# Pseudomonas aeruginosa PA14_39270 (Transporter)

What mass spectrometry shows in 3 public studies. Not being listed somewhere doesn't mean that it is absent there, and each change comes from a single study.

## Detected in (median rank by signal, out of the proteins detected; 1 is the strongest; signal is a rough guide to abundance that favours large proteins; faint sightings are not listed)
* pellicle biofilm  #1200 of 1800 (1 study)
* cultured cells  #2800 of 4400 (1 study)

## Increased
* 24 h carbon starvation (after nitrogen starvation) vs 48 h nitrogen starvation [Pseudomonas aeruginosa UCBPP-PA14 cells in MOPS minimal medium]: 1.8× (n=4)
* 6 h vs 1 h of growth [Pseudomonas aeruginosa PA14 liquid cultures]: 1.8× (n=4)

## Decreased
* nutrient-replete growth vs 48 h nitrogen starvation [Pseudomonas aeruginosa UCBPP-PA14 cells in MOPS minimal medium]: 9.3× (n=4)